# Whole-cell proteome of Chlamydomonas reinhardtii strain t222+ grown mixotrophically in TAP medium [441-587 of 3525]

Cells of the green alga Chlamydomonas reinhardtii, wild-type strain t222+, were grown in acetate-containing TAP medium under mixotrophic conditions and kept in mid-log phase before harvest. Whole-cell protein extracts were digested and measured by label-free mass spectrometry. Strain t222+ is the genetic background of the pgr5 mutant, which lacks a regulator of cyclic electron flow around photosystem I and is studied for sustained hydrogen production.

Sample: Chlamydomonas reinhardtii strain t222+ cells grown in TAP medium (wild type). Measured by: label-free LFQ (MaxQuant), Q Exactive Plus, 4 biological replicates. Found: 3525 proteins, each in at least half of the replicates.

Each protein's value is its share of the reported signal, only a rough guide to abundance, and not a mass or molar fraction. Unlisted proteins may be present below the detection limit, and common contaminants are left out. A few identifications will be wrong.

  CHLRE_06g278125v5 (Uncharacterized protein) [0.04%]
  CHLRE_06g278255v5 (//unknown protein//) [0.04%]
  ASA5 (Mitochondrial F1F0 ATP synthase associated protein 5) [0.04%]
  CHLRE_17g702900v5 (GPR1/FUN34/YaaH family membrane protein___(1 of 5) PTHR30178 - INNER MEMBRANE PROTEIN YAAH) [0.039%]
  CHLRE_03g152150v5 (//unknown protein//) [0.039%]
  CPN23 (Chaperonin 23___(1 of 2) PTHR10772//PTHR10772:SF0 - 10 KDA HEAT SHOCK PROTEIN // 20 KDA CHAPERONIN, CHLOROPLASTIC) [0.039%]
  TIC110 (110 kDa translocon at the inner membrane of chloroplasts___(1 of 1) PF16940 - Chloroplast envelope transporter (Tic110)) [0.039%]
  FAP8 (Flagellar Associated Protein 8___(1 of 1) K03456 - serine/threonine-protein phosphatase 2A regulatory subunit A (PPP2R1)) [0.039%]
  RPS23 (Cytosolic 80S ribosomal protein S23___(1 of 1) K02973 - small subunit ribosomal protein S23e (RP-S23e, RPS23)) [0.039%]
  RPS27A (Cytosolic 80S ribosomal protein S27a___(1 of 1) PTHR10666//PTHR10666:SF137 - UBIQUITIN // UBIQUITIN-40S RIBOSOMAL PROTEIN S27A-3) [0.039%]
  SBE3 (Starch Branching Enzyme___(1 of 3) 2.4.1.18 - 1,4-alpha-glucan branching enzyme / Glycogen branching enzyme) [0.039%]
  CMP2 (Carbamoyl phosphate synthase, small subunit___(1 of 1) K01956 - carbamoyl-phosphate synthase small subunit (carA, CPA1)) [0.039%]
  CGE1 (GrpE nucleotide release factor___(1 of 1) KOG3003 - Molecular chaperone of the GrpE family) [0.039%]
  CHLRE_07g349350v5 (//unknown protein//) [0.039%]
  DHQS (3-dehydroquinate synthase___(1 of 1) 4.2.3.4 - 3-dehydroquinate synthase / Dehydroquinate synthase) [0.039%]
  THF1 (Chloroplast-localized protein similar to Arabidopsis Thylakoid Formation1___(1 of 1) PTHR34793:SF1 - PROTEIN THYLAKOID FORMATION 1, CHLOROPLASTIC) [0.038%]
  UGE (UDP-D-glucose/UDP-D-galactose 4-epimerase 5___(1 of 1) 5.1.3.2 - UDP-glucose 4-epimerase / Uridine diphospho-galactose-4-epimerase) [0.038%]
  PDC1 [0.038%]
  PRPL13 (Chloroplast ribosomal protein L13___(1 of 1) PTHR11545:SF7 - 50S RIBOSOMAL PROTEIN L13, CHLOROPLASTIC) [0.038%]
  PGM12 (Phosphoglycerate mutase___(1 of 2) PTHR23029:SF12 - PHOSPHOMUTASE PMU1-RELATED) [0.038%]
  PRPS15 (Chloroplast ribosomal protein S15___(1 of 2) PTHR23321 - RIBOSOMAL PROTEIN S15, BACTERIAL AND ORGANELLAR) [0.037%]
  FKB53 (Peptidyl-prolyl cis-trans isomerase, FKBP-type___(1 of 1) K14826 - FK506-binding nuclear protein) [0.037%]
  EIF3I (Eukaryotic translation initiation factor 3, subunit I___(1 of 1) K03246 - translation initiation factor 3 subunit I (EIF3I)) [0.037%]
  CHLRE_17g702950v5 (GPR1/FUN34/YaaH family membrane protein___(1 of 5) PTHR30178 - INNER MEMBRANE PROTEIN YAAH) [0.037%]
  RPE1 [0.037%]
  TEF8 (TPM domain-containing protein) [0.037%]
  SDH3 (Succinate dehydrogenase subunit b560___(1 of 1) K00236 - succinate dehydrogenase (ubiquinone) cytochrome b560 subunit (SDHC, SDH3)) [0.036%]
  TXC1 (Transcriptional coactivator-like protein___(1 of 1) K15979 - staphylococcal nuclease domain-containing protein 1 (SND1)) [0.036%]
  NUOA9 (NADH:ubiquinone oxidoreductase 39 kDa subunit___(1 of 1) K03953 - NADH dehydrogenase (ubiquinone) 1 alpha subcomplex subunit 9 (NDUFA9)) [0.036%]
  CHLRE_16g661850v5 ((1 of 2) PF08332 - Calcium/calmodulin dependent protein kinase II association domain (CaMKII_AD)) [0.036%]
  CCT2 (T-complex protein 1, beta subunit___(1 of 1) K09494 - T-complex protein 1 subunit beta (CCT2)) [0.036%]
  CHLRE_02g095137v5 ((1 of 1) 1.2.7.1 - Pyruvate synthase / Pyruvic-ferredoxin oxidoreductase) [0.036%]
  EIF2G (eIF2 gamma subunit___(1 of 1) K03242 - translation initiation factor 2 subunit 3 (EIF2S3)) [0.035%]
  GSA (Glutamate-1-semialdehyde 2,1-aminomutase, chloroplastic) [0.035%]
  rpl23 (Large ribosomal subunit protein uL23c) [0.035%]
  CHLRE_12g508500v5 ((1 of 2) 3.4.17.4 - Gly-Xaa carboxypeptidase / Glycine carboxypeptidase) [0.035%]
  CHLRE_14g614300v5 ((1 of 1) 1.1.1.205 - IMP dehydrogenase / Inosinic acid dehydrogenase) [0.035%]
  HEL14 (DEAD/DEAH box helicase___(1 of 1) PTHR24031//PTHR24031:SF306 - RNA HELICASE // DEAD-BOX ATP-DEPENDENT RNA HELICASE 11) [0.035%]
  CHLRE_06g261450v5 (High mobility group protein___(1 of 1) K10802 - high mobility group protein B1 (HMGB1)) [0.035%]
  CHLRE_11g467535v5 (Uncharacterized protein) [0.035%]
  PHOT (Phototropin) [0.035%]
  PSBP3 (PsbP-like protein of thylakoid lumen___(1 of 1) PTHR31407:SF4 - PSBP-LIKE PROTEIN 1, CHLOROPLASTIC) [0.035%]
  CHLRE_09g415800v5 ((1 of 1) K16865 - programmed cell death protein 4 (PDCD4)) [0.034%]
  FAP358 (Flagellar Associated Protein 358___(1 of 2) PTHR24353:SF37 - PROTEIN KINASE DC1-RELATED) [0.034%]
  petB (Cytochrome b6) [0.034%]
  NUO7 (NADH:ubiquinone oxidoreductase 49 kDa ND7 subunit___(1 of 1) K03935 - NADH dehydrogenase (ubiquinone) Fe-S protein 2 (NDUFS2)) [0.034%]
  RFS2 (Riboflavin synthase___(1 of 1) 2.5.1.78 - 6,7-dimethyl-8-ribityllumazine synthase / Lumazine synthase) [0.034%]
  CCT8 (T-complex protein 1, theta subunit___(1 of 1) K09500 - T-complex protein 1 subunit theta (CCT8)) [0.034%]
  ASP1 (Pepsin-type aspartyl protease___(1 of 1) 3.4.23.5 - Cathepsin D) [0.033%]
  CHLRE_04g215850v5 (Importin subunit alpha) [0.033%]
  APX4 (Ascorbate peroxidase___(1 of 3) 1.11.1.11 - L-ascorbate peroxidase / Ascorbic acid peroxidase) [0.033%]
  PRPS13 (Chloroplast ribosomal protein S13___(1 of 1) K02952 - small subunit ribosomal protein S13 (RP-S13, rpsM)) [0.033%]
  ATP4 (Mitochondrial F1F0 ATP synthase, delta subunit___(1 of 1) K02134 - F-type H+-transporting ATPase subunit delta (ATPeF1D, ATP5D, ATP16)) [0.033%]
  COPB2 (Beta subunit of COP-I complex___(1 of 1) K17302 - coatomer, subunit beta (COPB2, SEC27)) [0.033%]
  rps2-2 (Putative ribosomal protein uS2-like) [0.033%]
  CHLRE_10g433950v5 ((1 of 2) PTHR33222//PTHR33222:SF3 - FAMILY NOT NAMED // PROTEIN CURVATURE THYLAKOID 1C, CHLOROPLASTIC) [0.033%]
  PDC3 (Pyruvate decarboxylase___(1 of 1) 4.1.1.1 - Pyruvate decarboxylase / Pyruvic decarboxylase) [0.032%]
  IDS1 (4-hydroxy-3-methylbut-2-enyl diphosphate reductase___(1 of 1) 1.17.1.2 - 4-hydroxy-3-methylbut-2-enyl diphosphate reductase / HMBPP reductase) [0.032%]
  BCA2 (Branched-chain amino acid aminotransferase___(1 of 1) PTHR11825:SF46 - BRANCHED-CHAIN-AMINO-ACID AMINOTRANSFERASE 3, CHLOROPLASTIC) [0.032%]
  ATPVH (Vacuolar ATP synthase subunit H___(1 of 1) K02144 - V-type H+-transporting ATPase subunit H (ATPeV1H)) [0.032%]
  CHLRE_09g394450v5 (Ran-binding protein 1___(1 of 1) K15306 - Ran-binding protein 1 (RANBP1)) [0.032%]
  CPLD42 (conserved expressed membrane protein___(1 of 5) PF07466 - Protein of unknown function (DUF1517) (DUF1517)) [0.032%]
  SHKA1 (3-deoxy-D-arabino-heptulosonate 7-phosphate synthetase___(1 of 1) 2.5.1.54 - 3-deoxy-7-phosphoheptulonate synthase / Phospho-2-oxo-3-deoxyheptonate aldolase) [0.032%]
  MSD2 (Mn superoxide dismutase___(1 of 1) PTHR11404//PTHR11404:SF6 - SUPEROXIDE DISMUTASE 2 // SUPEROXIDE DISMUTASE) [0.032%]
  ARG7 (Argininosuccinate lyase___(1 of 1) 4.3.2.1 - Argininosuccinate lyase / Omega-N-(L-arginino)succinate arginine-lyase) [0.032%]
  FKBP12 (Peptidyl-prolyl cis-trans isomerase, FKBP-type, Flagellar Associated___(1 of 1) K09568 - FK506-binding protein 1) [0.032%]
  CHLRE_02g142206v5 (//unknown protein//) [0.031%]
  GLC2A (Glucosidase IIa___(1 of 1) 3.2.1.84 - Glucan 1,3-alpha-glucosidase / Exo-1,3-alpha-glucanase) [0.031%]
  PRPS17 (Chloroplast ribosomal protein S17___(1 of 3) PTHR10744 - 40S RIBOSOMAL PROTEIN S11 FAMILY MEMBER) [0.031%]
  RPS28 (Cytosolic 80S ribosomal protein S28___(1 of 1) K02979 - small subunit ribosomal protein S28e (RP-S28e, RPS28)) [0.031%]
  QCR7 (Ubiquinol:cytochrome c oxidoreductase 14 kDa subunit, mitochondrial___(1 of 1) K00417 - ubiquinol-cytochrome c reductase subunit 7 (QCR7, UQCRB)) [0.031%]
  PURB (Adenylosuccinate lyase___(1 of 1) K01756 - adenylosuccinate lyase (purB, ADSL)) [0.031%]
  IPB2 (Importin beta-3 homolog___(1 of 1) PTHR10527:SF5 - FI07923P) [0.031%]
  CHLRE_11g467350v5 (Acyl-CoA oxidase/dehydrogenase___(1 of 2) PTHR10909:SF317 - ACYL-COENZYME A OXIDASE 2, PEROXISOMAL) [0.03%]
  CHLRE_09g391023v5 ((1 of 1) PTHR11668:SF240 - SERINE/THREONINE-PROTEIN PHOSPHATASE 2A CATALYTIC SUBUNIT A) [0.03%]
  CHLRE_03g146187v5 ((1 of 1) 1.2.1.38 - N-acetyl-gamma-glutamyl-phosphate reductase / NAGSA dehydrogenase) [0.03%]
  NIP1 (NaCl-inducible protein) [0.03%]
  ADH11 (Alcohol dehydrogenase___(1 of 2) PTHR11695//PTHR11695:SF264 - ALCOHOL DEHYDROGENASE RELATED // ZINC-BINDING ALCOHOL DEHYDROGENASE DOMAIN-CONTAINING PROTEIN 2) [0.03%]
  ICL3 (Putative isocitrate lyase/malate synthase___(1 of 1) 2.7.8.23 - Carboxyvinyl-carboxyphosphonate phosphorylmutase / CPEP phosphonomutase) [0.03%]
  CIS1 (Citrate synthase, mitochondrial___(1 of 1) PTHR11739:SF8 - CITRATE SYNTHASE, MITOCHONDRIAL) [0.03%]
  ASA8 (Mitochondrial F1F0 ATP synthase associated protein 8) [0.029%]
  EFP1 (Organellar elongation factor P___(1 of 1) K02356 - elongation factor P (efp)) [0.029%]
  MOT6 (EF-hand domain-containing protein) [0.029%]
  CHLRE_09g417200v5 ((1 of 1) K15030 - translation initiation factor 3 subunit M (EIF3M)) [0.029%]
  SCLA1 (Succinyl-CoA ligase alpha chain___(1 of 1) K01899 - succinyl-CoA synthetase alpha subunit (LSC1)) [0.029%]
  FAP186 (Flagellar Associated Protein 186___(1 of 3) PTHR15629 - SH3YL1 PROTEIN) [0.029%]
  PORA (Protochlorophyllide reductase, chloroplastic) [0.029%]
  ACLB1 (ATP citrate lyase, subunit B___(1 of 2) 2.3.3.8 - ATP citrate synthase / Citric cleavage enzyme) [0.029%]
  PHC58 (Pherophorin-chlamydomonas homolog 58___(1 of 70) PF12499 - Pherophorin (DUF3707)) [0.029%]
  HON3 (Histone H1___(1 of 3) K11275 - histone H1/5 (H1_5)) [0.029%]
  EIF3E (Eukaryotic translation initiation factor 3, subunit E___(1 of 1) K03250 - translation initiation factor 3 subunit E (EIF3E, INT6)) [0.029%]
  UCP1 (mitochondrial uncoupling protein___(1 of 1) PTHR24089//PTHR24089:SF200 - FAMILY NOT NAMED // MITOCHONDRIAL UNCOUPLING PROTEIN 1) [0.028%]
  SQD1 (UDP-sulfoquinovose synthase___(1 of 1) 3.13.1.1 - UDP-sulfoquinovose synthase / Sulfite:UDP-glucose sulfotransferase) [0.028%]
  TSS2 (Seryl-tRNA(Sec) synthetase___(1 of 1) PTHR11778//PTHR11778:SF7 - SERYL-TRNA SYNTHETASE // SERINE--TRNA LIGASE, CYTOPLASMIC) [0.028%]
  PDS1 (phytoene desaturase___(1 of 1) K02293 - 15-cis-phytoene desaturase (PDS, crtP)) [0.028%]
  SBD1 (Selenium binding protein___(1 of 1) PTHR23300//PTHR23300:SF0 - SELENIUM-BINDING PROTEIN // SELENIUM-BINDING PROTEIN 1) [0.028%]
  PRX7 (Peroxiredoxin___(1 of 3) K03386 - peroxiredoxin (alkyl hydroperoxide reductase subunit C)) [0.028%]
  COX12 (Mitochondrial cytochrome c oxidase subunit___(1 of 1) K02267 - cytochrome c oxidase subunit 6b (COX6B)) [0.028%]
  DAE1 (Diaminopimelate epimerase___(1 of 1) 5.1.1.7 - Diaminopimelate epimerase) [0.028%]
  ARL3 (ADP-ribosylation factor-like protein 3) [0.028%]
  CHLRE_12g556250v5 (Septin-like protein___(1 of 1) K16944 - septin 7 (SEPT7, CDC3)) [0.028%]
  HNR1 (Heterogeneous nuclear ribonucleoprotein___(1 of 1) K12898 - heterogeneous nuclear ribonucleoprotein F/H (HNRNPF_H)) [0.028%]
  EFG3 (Translation elongation factor Tu family protein___(1 of 1) K03267 - peptide chain release factor subunit 3 (ERF3, GSPT)) [0.028%]
  TOC75 [0.028%]
  MST1 (Mastigoneme-like flagellar protein___(1 of 8) PF07699 - GCC2 and GCC3 (GCC2_GCC3)) [0.027%]
  DNJ1 (DnaJ-like protein___(1 of 1) K09503 - DnaJ homolog subfamily A member 2 (DNAJA2)) [0.027%]
  SSS3 (Soluble starch synthase___(1 of 5) K00703 - starch synthase (E2.4.1.21, glgA)) [0.027%]
  SRS1 (Serine/arginine-rich pre-mRNA splicing factor___(1 of 2) K12890 - splicing factor, arginine/serine-rich 1/9 (SFRS1_9)) [0.027%]
  CGL102 (NmrA-like domain-containing protein) [0.027%]
  GSR2 (Glutathione reductase___(1 of 2) 1.8.1.7 - Glutathione-disulfide reductase / NADPH:oxidized-glutathione oxidoreductase) [0.027%]
  CCT3 (T-complex protein 1, gamma subunit___(1 of 1) K09495 - T-complex protein 1 subunit gamma (CCT3, TRIC5)) [0.027%]
  MTT1 (Mitochondrial transcription termination factor___(1 of 13) PF02536 - mTERF (mTERF)) [0.027%]
  CGL30 (Conserved in the Green Lineage___(1 of 2) PTHR31407//PTHR31407:SF18 - FAMILY NOT NAMED // PSBP DOMAIN-CONTAINING PROTEIN 4, CHLOROPLASTIC) [0.027%]
  TSI (isoleucyl-tRNA synthetase___(1 of 2) K01870 - isoleucyl-tRNA synthetase (IARS, ileS)) [0.027%]
  CHLRE_10g421700v5 (Glycerol-3-phosphate dehydrogenase [NAD(+)]) [0.027%]
  CCT5 (T-complex protein 1, epsilon subunit___(1 of 1) K09497 - T-complex protein 1 subunit epsilon (CCT5)) [0.027%]
  CYN20-1 (Cyclophilin___(1 of 4) K01802 - peptidylprolyl isomerase (E5.2.1.8)) [0.027%]
  CCT7 (T-complex protein 1, eta subunit___(1 of 1) K09499 - T-complex protein 1 subunit eta (CCT7)) [0.027%]
  MDAR1 (monodehydroascorbate reductase___(1 of 1) K08232 - monodehydroascorbate reductase (NADH) (E1.6.5.4)) [0.027%]
  GWD1 (R1 Protein, alpha-glucan water dikinase___(1 of 1) K08244 - alpha-glucan, water dikinase (E2.7.9.4)) [0.026%]
  FAP212 (Flagellar Associated Protein 212) [0.026%]
  LCI11A (Low-CO2-inducible membrane protein___(1 of 10) PF01062 - Bestrophin, RFP-TM, chloride channel (Bestrophin)) [0.026%]
  CHLRE_12g512000v5 ((1 of 4) K06816 - golgi apparatus protein 1 (GLG1, ESL1)) [0.026%]
  HLA8 (Transcriptional co-activator/nuclease induced by high light___(1 of 2) 3.1.31.1 - Micrococcal nuclease / Micrococcal endonuclease) [0.026%]
  SECA1 (Chloroplast-associated SecA protein___(1 of 1) K03070 - preprotein translocase subunit SecA (secA)) [0.026%]
  CCT6 (T-complex protein 1, zeta subunit___(1 of 1) K09498 - T-complex protein 1 subunit zeta (CCT6)) [0.026%]
  CHLRE_09g386735v5 (Acetyltransferase component of pyruvate dehydrogenase complex) [0.026%]
  GAS31 (Pherophorin family protein___(1 of 70) PF12499 - Pherophorin (DUF3707)) [0.026%]
  EIF3K (Eukaryotic translation initiation factor 3, subunit K___(1 of 1) K15028 - translation initiation factor 3 subunit K (EIF3K)) [0.026%]
  NUOS4 (NADH:ubiquinone oxidoreductase 18 kDa subunit___(1 of 2) K03937 - NADH dehydrogenase (ubiquinone) Fe-S protein 4 (NDUFS4)) [0.026%]
  CHLRE_11g467547v5 ((1 of 1) PTHR11451:SF37 - PROTEIN EARS-1) [0.026%]
  PYR7 (CTP synthase___(1 of 1) 6.3.4.2 - CTP synthase (glutamine hydrolyzing) / UTP--ammonia ligase) [0.026%]
  TSQ1 (Glutaminyl-tRNA synthetase___(1 of 1) 6.1.1.18 - Glutamine--tRNA ligase / Glutaminyl-tRNA synthetase) [0.026%]
  FAP340 (Flagellar Associated Protein 340___(1 of 1) PTHR11349:SF44 - NUCLEOSIDE DIPHOSPHATE KINASE II, CHLOROPLASTIC) [0.025%]
  CHLRE_17g734900v5 ((1 of 1) 3.4.17.19 - Carboxypeptidase Taq / Carboxypeptidase 1) [0.025%]
  DPD1 (Diaminopimelate decarboxylase___(1 of 1) K01586 - diaminopimelate decarboxylase (lysA)) [0.025%]
  APE2 (solute carrier family 35 protein___(1 of 1) PTHR11132//PTHR11132:SF31 - SOLUTE CARRIER FAMILY 35 // TRIOSE PHOSPHATE/PHOSPHATE TRANSLOCATOR TPT, CHLOROPLASTIC) [0.025%]
  AST4 (aspartate aminotransferase___(1 of 1) K14455 - aspartate aminotransferase, mitochondrial (GOT2)) [0.025%]
  COX4 (Mitochondrial cytochrome c oxidase subunit Vb, 13 kD___(1 of 1) PTHR10122 - CYTOCHROME C OXIDASE SUBUNIT 5B, MITOCHONDRIAL) [0.025%]
  CHLRE_17g729150v5 ((1 of 90) PF00076 - RNA recognition motif. (a.k.a. RRM, RBD, or RNP domain) (RRM_1)) [0.025%]
  RPS27E1 (Cytosolic 80S ribosomal protein S27, isoform A___(1 of 2) K02978 - small subunit ribosomal protein S27e (RP-S27e, RPS27)) [0.025%]
  RPL35 (Cytosolic 80S ribosomal protein L35___(1 of 1) K02918 - large subunit ribosomal protein L35e (RP-L35e, RPL35)) [0.025%, seen in 3 of 4]
  FEA2 (Fe-assimilation protein___(1 of 2) PF07692 - Low iron-inducible periplasmic protein (Fea1)) [0.025%]
  PAT2 (Phosphate acetyltransferase___(1 of 2) 2.3.1.8 - Phosphate acetyltransferase / Phosphotransacetylase) [0.025%]
  CHLRE_17g697450v5 ((1 of 1) K15029 - translation initiation factor 3 subunit L (EIF3L)) [0.025%]
  PWD1 (phosphoglucan water dikinase___(1 of 1) K15535 - phosphoglucan, water dikinase (PWD)) [0.025%]
  FAP354 (Rab-like GTP-Binding Flagellar Associated Protein 354___(1 of 1) K07877 - Ras-related protein Rab-2A (RAB2A)) [0.025%]